== Ndufaf5 (Arginine-hydroxylase NDUFAF5, mitochondrial) in Rattus norvegicus ==

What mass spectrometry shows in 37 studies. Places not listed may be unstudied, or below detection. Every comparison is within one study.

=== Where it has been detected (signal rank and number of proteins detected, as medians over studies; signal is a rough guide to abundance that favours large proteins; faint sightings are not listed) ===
• atrial cardiomyocytes; rank 1900 of 4400 (1 study)
• testis; rank 1600 of 2800 (1 study)
• INS-1E cells; rank 3000 of 10000 (1 study)
• heart primordium; rank 2900 of 7200 (1 study)
• heart; rank 2300 of 4400 (7 studies, 1400 to 2900)
• heart left ventricle; rank 2100 of 3600 (2 studies, 1900 to 2300)
• spermatocytes; rank 2300 of 4300 (1 study)
• liver; rank 2500 of 4600 (3 studies, 1900 to 3600)
• brain; rank 1900 of 2800 (3 studies, 1800 to 3000)
• left ventricle; rank 2700 of 5400 (1 study)
• kidney; rank 2900 of 6200 (4 studies, 1700 to 3100)
• right ventricle; rank 2700 of 5300 (1 study)
• spinal cord; rank 2700 of 4900 (3 studies, 2000 to 4200)
• hippocampus; rank 2900 of 5600 (5 studies, 1700 to 3400)
• kidney tubules; rank 3100 of 5900 (1 study)
• cardiomyocytes; rank 3000 of 5500 (1 study)
• Sertoli cells; rank 2800 of 4400 (1 study)
• primitive heart tube; rank 3600 of 7100 (1 study)
• right atrium; rank 3300 of 5700 (1 study)
• left atrium; rank 3200 of 5600 (1 study)
• cerebellar white matter; rank 3000 of 4900 (1 study)
• cultured neuronal cells; rank 3400 of 6300 (1 study)
• frontal cortex; rank 3100 of 4800 (1 study)
• R28 cells; rank 2900 of 4200 (1 study)
• spermatids; rank 2900 of 4200 (1 study)
• bone marrow mesenchymal stromal cells; rank 4100 of 7300 (1 study)
• glomerulus; rank 3900 of 6200 (1 study)
• cerebellum molecular layer; rank 3500 of 5100 (1 study)
• neurointermediate lobe of pituitary; rank 4500 of 7000 (1 study)

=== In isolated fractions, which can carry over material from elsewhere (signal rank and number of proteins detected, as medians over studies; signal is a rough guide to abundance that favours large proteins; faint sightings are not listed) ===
• INS-1E cells, membranes; rank 1600 of 9300 (1 study)

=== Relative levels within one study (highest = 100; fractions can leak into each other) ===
• fractions of INS-1E cells: membranes 100, whole 41, nucleus 19

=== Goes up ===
• angiotumoroid (tumor cells plus microvascular fragments) vs tumor cell spheroid — angiotumoroids of primary rat breast tumor cells co-cultured with adipose-derived microvascular fragments in low-attachment culture vs spheroids of primary rat breast tumor cells grown in low-attachment culture — 1.5-fold (n=4)
• angiotumoroid (tumor cells plus microvascular fragments) vs microvascular fragment spheroid — angiotumoroids of primary rat breast tumor cells co-cultured with adipose-derived microvascular fragments in low-attachment culture vs spheroids of rat adipose-derived microvascular fragments grown in low-attachment culture — 2-fold (n=4)
• 7-day myotubes vs undifferentiated myoblasts — membrane-enriched fraction of rat L6 myoblast cell line differentiated into myotubes — 2-fold (n=3)

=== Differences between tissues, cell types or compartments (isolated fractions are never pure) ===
• membrane fraction vs total lysate — Rattus norvegicus INS-1E cells — 1.9-fold higher (n=3)
• nucleus vs total lysate — Rattus norvegicus INS-1E cells — 2.2-fold lower (n=3)